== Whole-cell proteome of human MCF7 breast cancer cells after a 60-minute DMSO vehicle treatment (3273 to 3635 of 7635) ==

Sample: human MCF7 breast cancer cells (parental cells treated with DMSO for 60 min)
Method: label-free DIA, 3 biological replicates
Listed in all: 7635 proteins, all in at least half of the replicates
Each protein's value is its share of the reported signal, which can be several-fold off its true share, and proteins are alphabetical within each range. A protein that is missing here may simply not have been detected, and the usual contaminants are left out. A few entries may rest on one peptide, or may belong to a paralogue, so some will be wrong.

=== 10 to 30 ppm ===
AARS2; AATF; ABCB10; ABCC1; ACBD6; ADAM9; AGA; AKAP1; ALDH16A1; ALG13.
ANAPC2; ANKRD52; AP1G2; AP4E1; AP4M1; APPL1; ARHGAP35; ARMC10; ARRDC1; ATG2B.
ATP9A; AURKB; B3GAT3; BAG2; BCAR1; C15orf40; C2orf49; C5orf22; CAMK2D; CAPG.
CAPN2; CCDC93; CCT6B; CDC16; CDC42BPA; CDCA8; CEP97; CGGBP1; CHD2; CHMP1B.
CHMP2B; CHRAC1; CHURC1; CIAO2B; CKS1B; CLASP1; CLTB; CMC2; COG5; COG6.
COG8; COL6A1; COQ5; COX5A; COX6B1; CTDP1; CTSC; CUL5; CUSTOS; CWC27.
CYB5B; CYB5R4; CYBC1; DAGLB; DCAF11; DCAF5; DDAH2; DDX55; DENND2D; DHX33.
DHX57; DLG3; DNAH8; DNAJC21; DNAJC5; DNMT3A; DPF2; DTX3L; DUS2; DYM.
EGR3; EIPR1; ENAH; EPS8L1; ERBIN; ERCC3; ERGIC3; ESPN; ETHE1; EVPL.
EXOC5; FAM20B; FAM210A; FAM50A; FAR1; FBXO7; FERMT2; FLOT1; FLOT2; FN1.
FUCA2; GABPA; GBE1; GCAT; GIT1; GOSR1; GOSR2; GRK6; GRN; GTF2E2.
GTPBP6; HEATR3; HEG1; HOOK1; IFRD2; ILK; INTS14; INTS7; IREB2; IRF2BPL.
IRGQ; ISG20L2; ITGA3; ITPR3; KCNK1; KIAA2013; KIF23; KIF3A; KIF4A; KRI1.
LAMB1; LAMTOR1; LEMD3; LPCAT3; LPP; LUM; LYPLA2; LYRM4; MAD1L1; MAK16.
MAN1B1; MAOA; MAOB; MAP7D1; MAPK8; MDC1; MED12; MED17; MED24; METTL5.
MGAT1; MGAT2; MICOS13; MINDY3; MLKL; MMGT1; MNAT1; MPHOSPH8; MRFAP1; MTA3.
MTERF3; MTHFS; MYO15A; NAA30; NAA38; NAT14; NBEAL2; NCAPG2; NDRG3; NDUFB7.
NECAP1; NEK7; NFYC; NIFK; NIPBL; NISCH; NLE1; NOP10; NOP14; NRM.
NT5C3A; NUDT12; ORC4; OSBPL6; OTUD7B; P3H1; PACSIN3; PALLD; PALS1; PARP12.
PARVA; PATL1; PCM1; PDCD2; PDCL; PFDN5; PHC2; PHF2; PI4KB; PIAS4.
PIGO; PIK3CB; PIP4K2A; PKP2; PLCB4; PLCH1; PLGRKT; PLRG1; PLXNB2; PNKP.
POFUT1; POGLUT1; POLE; POLE4; POLR1D; POLR2A; POLR2K; POLR3B; PPL; PPP1R9B.
PPP2R2D; PPP4R1; PRC1; PRCP; PRPF39; PSMB10; PTPRD; PXMP2; Putative CNGA1-overlapping antisense gene protein (Q8IZM0); QRICH1.
RAB11FIP1; RAB4A; RAB9A; RACGAP1; RAD9A; RANBP3; RARS2; RBBP9; RBM26; RBM27.
RBM5; REL; REXO4; RFK; RHOT1; RHPN2; RIOK1; RIOK2; RIOX2; RMC1.
RNF13; RNF20; RP2; RPL36AL; RPP25L; RPS6KB2; RWDD4; RXRA; SAMD1; SCO2.
SEC11C; SEC24D; SHOC2; SLC19A1; SLC25A12; SLC25A15; SLC25A32; SLC30A7; SLC39A14; SLC4A7.
SLC67A1; SLU7; SMARCC1; SMARCE1; SMG5; SMYD3; SORT1; SPATA20; SPC25; SRA1.
SRBD1; SREK1; ST14; STAG2; STAM; STARD7; STAT2; STEAP3; STK11IP; STK24.
STK38; STRN3; STX12; STX4; TAF5; TAGLN; TAOK1; TAOK3; TBC1D23; TBC1D24.
TEX2; THG1L; THOC5; THYN1; TIMM22; TMEM201; TMEM258; TMSB10; TPMT; TPP1.
TPRG1L; TRIM24; TRIM27; TRIQK; TRMT6; TRPS1; TRRAP; TSPAN13; TSPYL1; TSR2.
TSR3; TTC5; TUBGCP3; TUSC2; UBE2G1; UBE2H; UBE2L6; UBE2Q1; UBXN7; UEVLD.
ULK3; UNC119B; UQCC1; URM1; USP22; USP24; UTP15; UXT; VAC14; VPS39.
VPS52; VTI1B; WBP4; WDR36; WDR4; WDR43; WDR6; WDR70; WDR75; WDR91.
WIPF2; XPNPEP3; XPO4; YIPF1; YIPF3; YJU2; YTHDC2; ZHX2; ZNF217; ZNF512.
ZNF687; ZRANB2; ZWILCH.